Cold shock protein CspC (cspC) in Bacillus subtilis

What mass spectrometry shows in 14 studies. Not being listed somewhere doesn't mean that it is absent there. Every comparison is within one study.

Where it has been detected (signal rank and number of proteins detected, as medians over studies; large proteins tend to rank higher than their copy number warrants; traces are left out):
• cultured cells  #360 of 1600 (9 studies, middle half 290 to 600)
• spores and germinating cells  #390 of 1500 (1 study)
• pellicle biofilm  #710 of 2500 (1 study)
• spores  #820 of 1500 (2 studies, 580 to 1100)

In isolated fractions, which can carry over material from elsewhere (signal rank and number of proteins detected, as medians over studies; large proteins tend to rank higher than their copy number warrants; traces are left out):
• cultured cells, cytosol  #190 of 1100 (1 study)

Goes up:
• Bacillus subtilis PY79 wild-type cells; 3% ethanol (60 min) vs untreated: 1.7-fold (n=3)
• Bacillus subtilis PY79 cells with clean deletion of rsbRA-rsbS and all other stressosome components; 3% ethanol (60 min) vs untreated, in stressosome deletion strain: 2.2-fold (n=3)
• Bacillus subtilis PY79 cells with stop codons in rsbRA and rsbS and deletion of other stressosome components; 3% ethanol (60 min) vs untreated, in rsbRA/rsbS stop-codon strain: 2.8-fold (n=3)
• Bacillus subtilis PY79 cells with stop codons in rsbRA and rsbS and deletion of other stressosome components vs Bacillus subtilis PY79 wild-type cells; rsbRA and rsbS stop codons with other stressosome component deletions vs wild type, untreated: 1.7-fold (n=3)

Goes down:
• Bacillus subtilis strain 168 (KM0) cells grown in mineral salt medium; 75 g/L surfactin (10 min) vs untreated: quantified only in untreated (n=3)
• Bacillus subtilis cultures grown in LB medium at 37 °C; 30 min at 54 °C vs before heat shock, wild type: 4.2-fold (n=3)
• Bacillus subtilis cultures grown in LB medium at 37 °C; 30 min at 54 °C vs before heat shock, ymcA deletion: 2.6-fold (n=3)
• Bacillus subtilis cultures grown in LB medium at 37 °C; 60 min at 54 °C vs before heat shock, ymcA deletion: 4.1-fold (n=3)
• Bacillus subtilis cultures grown in LB medium at 37 °C; ymcA deletion vs wild type, before heat shock: 2.5-fold (n=3)